PA4488, DUF2300 domain-containing protein, Pseudomonas aeruginosa

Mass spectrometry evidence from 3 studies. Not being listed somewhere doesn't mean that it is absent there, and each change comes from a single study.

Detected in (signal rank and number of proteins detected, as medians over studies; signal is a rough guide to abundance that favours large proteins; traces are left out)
- cultured cells (Pseudomonas aeruginosa with Pseudomonas phage phiKZ) | no. 710 of 2700 (1 study)
- cultured cells (Pseudomonas aeruginosa with Pseudomonas phage WCHPA-P1) | no. 1600 of 3400 (1 study)
- cultured cells | no. 2600 of 3900 (1 study)